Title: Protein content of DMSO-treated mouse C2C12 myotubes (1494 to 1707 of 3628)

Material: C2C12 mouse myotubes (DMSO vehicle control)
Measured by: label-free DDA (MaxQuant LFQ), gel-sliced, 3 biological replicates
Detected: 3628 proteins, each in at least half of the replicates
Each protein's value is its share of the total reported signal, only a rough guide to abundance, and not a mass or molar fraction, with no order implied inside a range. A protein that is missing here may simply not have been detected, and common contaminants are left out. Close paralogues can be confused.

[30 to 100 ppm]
symbol,protein_name
Abcf2,ATP-binding cassette sub-family F member 2
Abi1,Abl interactor 1
Acad9,"Complex I assembly factor ACAD9, mitochondrial"
Acbd5,Acyl-CoA-binding domain-containing protein 5
Adamts4,A disintegrin and metalloproteinase with thrombospondin motifs 4
Adgre5,Adhesion G protein-coupled receptor E5
Adk,Adenosine kinase
Adsl,Adenylosuccinate lyase
Aldh18a1,Delta-1-pyrroline-5-carboxylate synthase
Aldh3a2,Aldehyde dehydrogenase family 3 member A2
Alkbh3,Alpha-ketoglutarate-dependent dioxygenase alkB homolog 3
Alkbh7,"Alpha-ketoglutarate-dependent dioxygenase alkB homolog 7, mitochondrial"
Ap2a1,AP-2 complex subunit alpha-1
Arfgap2,ADP-ribosylation factor GTPase-activating protein 2
Arfip1,Arfaptin-1
Arpin,Arpin
Atad3a,ATPase family AAA domain-containing protein 3A
Atp1b3,Sodium/potassium-transporting ATPase subunit beta-3
Atp2b1,Plasma membrane calcium-transporting ATPase 1
Atp6v1c1,V-type proton ATPase subunit C 1
Atxn10,Ataxin-10
Bag3,BAG family molecular chaperone regulator 3
Bcas2,Pre-mRNA-splicing factor SPF27
Bcl2l1,Bcl-2-like protein 1
Bcl2l13,Bcl-2-like protein 13
Bles03,UPF0696 protein C11orf68 homolog
Bloc1s5,Biogenesis of lysosome-related organelles complex 1 subunit 5
Bola2,BolA-like protein 2
Brcc3,Lys-63-specific deubiquitinase BRCC36
Camk2d,Calcium/calmodulin-dependent protein kinase type II subunit delta
Camlg,Guided entry of tail-anchored proteins factor CAMLG
Cand2,Cullin-associated NEDD8-dissociated protein 2
Cat,Catalase
Ccdc25,Coiled-coil domain-containing protein 25
Cd99l2,CD99 antigen-like protein 2
Cdc37,Hsp90 co-chaperone Cdc37
Chchd6,MICOS complex subunit Mic25
Chmp4b,Charged multivesicular body protein 4b
Ciao2a,Cytosolic iron-sulfur assembly component 2A
Clybl,"Citramalyl-CoA lyase, mitochondrial"
Cmya5,Cardiomyopathy-associated protein 5
Cndp2,Cytosolic non-specific dipeptidase
Cnot7,CCR4-NOT transcription complex subunit 7
Cnot9,CCR4-NOT transcription complex subunit 9
Colgalt1,Procollagen galactosyltransferase 1
Commd4,COMM domain-containing protein 4
Commd9,COMM domain-containing protein 9
Coq8a,"Atypical kinase COQ8A, mitochondrial"
Crkl,Crk-like protein
Cse1l,Exportin-2
Csnk2a2,Casein kinase II subunit alpha'
Ctnnd1,Catenin delta-1
Ctsl,Procathepsin L
Cwc15,Spliceosome-associated protein CWC15 homolog
Dera,Deoxyribose-phosphate aldolase
Derl1,Derlin-1
Dhrs7c,Dehydrogenase/reductase SDR family member 7C
Dhx9,ATP-dependent RNA helicase A
Dnajc11,DnaJ homolog subfamily C member 11
Dock7,Dedicator of cytokinesis protein 7
Dync1li1,Cytoplasmic dynein 1 light intermediate chain 1
Dync1li2,Cytoplasmic dynein 1 light intermediate chain 2
Dync2h1,Cytoplasmic dynein 2 heavy chain 1
Dysf,Dysferlin
Eef1akmt1,EEF1A lysine methyltransferase 1
Efhd1,EF-hand domain-containing protein D1
Efhd2,EF-hand domain-containing protein D2
Ehbp1l1,EH domain-binding protein 1-like protein 1
Eif2b4,Translation initiation factor eIF2B subunit delta
Eif4g3,Eukaryotic translation initiation factor 4 gamma 3
Elmod2,ELMO domain-containing protein 2
Emp2,Epithelial membrane protein 2
Ephx1,Epoxide hydrolase 1
Esyt2,Extended synaptotagmin-2
Etfdh,"Electron transfer flavoprotein-ubiquinone oxidoreductase, mitochondrial"
Exosc6,Exosome complex component MTR3
Fam114a2,Protein FAM114A2
Farsb,Phenylalanine--tRNA ligase beta subunit
Fkbp10,Peptidyl-prolyl cis-trans isomerase FKBP10
Fkbp7,Peptidyl-prolyl cis-trans isomerase FKBP7
G6pdx/G6pd2,Glucose-6-phosphate 1-dehydrogenase X
Gart,Trifunctional purine biosynthetic protein adenosine-3
Gdi1,Rab GDP dissociation inhibitor alpha
Gfus,GDP-L-fucose synthase
Glb1,Beta-galactosidase
Glg1,Golgi apparatus protein 1
Gna11,Guanine nucleotide-binding protein subunit alpha-11
Gns,N-acetylglucosamine-6-sulfatase
Golt1b,Vesicle transport protein GOT1B
Gorasp2,Golgi reassembly-stacking protein 2
Gpd2,"Glycerol-3-phosphate dehydrogenase, mitochondrial"
Gskip,GSK3B-interacting protein
Hgs,Hepatocyte growth factor-regulated tyrosine kinase substrate
Hnrnpd,Heterogeneous nuclear ribonucleoprotein D0
Hnrnpl,Heterogeneous nuclear ribonucleoprotein L
Hspa4l,Heat shock 70 kDa protein 4L
Htra2,"Serine protease HTRA2, mitochondrial"
Hyi,Putative hydroxypyruvate isomerase
Ilkap,Integrin-linked kinase-associated serine/threonine phosphatase 2C
Ipo4,Importin-4
Ipo9,Importin-9
Itga3,Integrin alpha-3
Itga6,Integrin alpha-6
Itgav,Integrin alpha-V
Klhl30,Kelch-like protein 30
Lima1,LIM domain and actin-binding protein 1
Lmf2,Lipase maturation factor 2
Lpp,Lipoma-preferred partner homolog
Lrrc47,Leucine-rich repeat-containing protein 47
Lss,Lanosterol synthase
Lta4h,Leukotriene A-4 hydrolase
Maoa,Amine oxidase [flavin-containing] A
Map1a,Microtubule-associated protein 1A
Map3k20,Mitogen-activated protein kinase kinase kinase 20
Me1,NADP-dependent malic enzyme
Mfsd8,Major facilitator superfamily domain-containing protein 8
Mrpl27,Large ribosomal subunit protein bL27m
Mrpl28,Large ribosomal subunit protein bL28m
Mrps10,Small ribosomal subunit protein uS10m
Mtch1,Mitochondrial carrier homolog 1
Myadm,Myeloid-associated differentiation marker
Mybbp1a,Myb-binding protein 1A
Myef2,Myelin expression factor 2
Myg1,MYG1 exonuclease
Naa15,"N-alpha-acetyltransferase 15, NatA auxiliary subunit"
Ncln,BOS complex subunit NCLN
Ndel1/Nde1,Nuclear distribution protein nudE-like 1
Ndrg1,Protein NDRG1
Ndufaf1,"Complex I intermediate-associated protein 30, mitochondrial"
Nedd4,E3 ubiquitin-protein ligase NEDD4
Nisch,Nischarin
Nudt16l1,Tudor-interacting repair regulator protein
Nup35,Nucleoporin NUP35
Obscn,Obscurin
Osgep,tRNA N6-adenosine threonylcarbamoyltransferase
Ovca2,Esterase OVCA2
Oxsr1,Serine/threonine-protein kinase OSR1
P4ha2,Prolyl 4-hydroxylase subunit alpha-2
Pam16,Mitochondrial import inner membrane translocase subunit TIM16
Parp3,Protein mono-ADP-ribosyltransferase PARP3
Pc,"Pyruvate carboxylase, mitochondrial"
Pck2,"Phosphoenolpyruvate carboxykinase [GTP], mitochondrial"
Pdlim7,PDZ and LIM domain protein 7
Pdxp,Chronophin
Pex11b,Peroxisomal membrane protein 11B
Pfkp,"ATP-dependent 6-phosphofructokinase, platelet type"
Pgs1,"CDP-diacylglycerol--glycerol-3-phosphate 3-phosphatidyltransferase, mitochondrial"
Pi4k2a,Phosphatidylinositol 4-kinase type 2-alpha
Pithd1,PITH domain-containing protein 1
Plaa,Phospholipase A-2-activating protein
Pld3,5'-3' exonuclease PLD3
Pnpla6,Patatin-like phospholipase domain-containing protein 6
Ppcdc,Phosphopantothenoylcysteine decarboxylase
Ppcs,Phosphopantothenate--cysteine ligase
Ppil3,Peptidyl-prolyl cis-trans isomerase-like 3
Ppp3cb,Serine/threonine-protein phosphatase 2B catalytic subunit beta isoform
Prkaa1,5'-AMP-activated protein kinase catalytic subunit alpha-1
Prkacb,cAMP-dependent protein kinase catalytic subunit beta
Prkar2a,cAMP-dependent protein kinase type II-alpha regulatory subunit
Prmt1,Protein arginine N-methyltransferase 1
Prpf19,Pre-mRNA-processing factor 19
Prpf6,Pre-mRNA-processing factor 6
Prrc1,Protein PRRC1
Psap,Prosaposin
Ptpmt1,Phosphatidylglycerophosphatase and protein-tyrosine phosphatase 1
Puf60,Poly(U)-binding-splicing factor PUF60
Qars1,Glutamine--tRNA ligase
R3hdml,Peptidase inhibitor R3HDML
Rab9a,Ras-related protein Rab-9A
Rbbp7,Histone-binding protein RBBP7
Rbbp9,Serine hydrolase RBBP9
Rbm14,RNA-binding protein 14
Rbm39,RNA-binding protein 39
Rela,Transcription factor p65
Ripor1,Rho family-interacting cell polarization regulator 1
Rnf11,RING finger protein 11
Rpp25l,Ribonuclease P protein subunit p25-like protein
Rpp30,Ribonuclease P protein subunit p30
Samm50,Sorting and assembly machinery component 50 homolog
Sart3,"Spliceosome associated factor 3, U4/U6 recycling protein"
Scd2/Scd4/Scd3/…,Stearoyl-CoA desaturase 2
Sdhaf2,"Succinate dehydrogenase assembly factor 2, mitochondrial"
Slc25a22,Mitochondrial glutamate carrier 1
Smc3,Structural maintenance of chromosomes protein 3
Snx5,Sorting nexin-5
Specc1,Cytospin-B
Spsb2,SPRY domain-containing SOCS box protein 2
Sptbn1,"Spectrin beta chain, non-erythrocytic 1"
Sqstm1,Sequestosome-1
Srsf9,Serine/arginine-rich splicing factor 9
Stoml2,"Stomatin-like protein 2, mitochondrial"
Stx5,Syntaxin-5
Stx6,Syntaxin-6
Suz12/Pigb,Polycomb protein Suz12
Taco1,Translational activator of cytochrome c oxidase 1
Timm44,Mitochondrial import inner membrane translocase subunit TIM44
Timp3,Metalloproteinase inhibitor 3
Tnpo1,Transportin-1
Tnpo3,Transportin-3
Tns1,Tensin-1
Tpp2,Tripeptidyl-peptidase 2
Tra2b,Transformer-2 protein homolog beta
Trappc2l,Trafficking protein particle complex subunit 2-like protein
Ubxn4,UBX domain-containing protein 4
Uck1,Uridine-cytidine kinase 1
Uck2,Uridine-cytidine kinase 2
Ufd1,Ubiquitin recognition factor in ER-associated degradation protein 1
Upf1,Regulator of nonsense transcripts 1
Urod,Uroporphyrinogen decarboxylase
Vcpkmt,Protein N-lysine methyltransferase METTL21D
Vma12,Vacuolar ATPase assembly protein VMA12
Vps4b,Vacuolar protein sorting-associated protein 4B
Xpo1,Exportin-1
Znrd2,Protein ZNRD2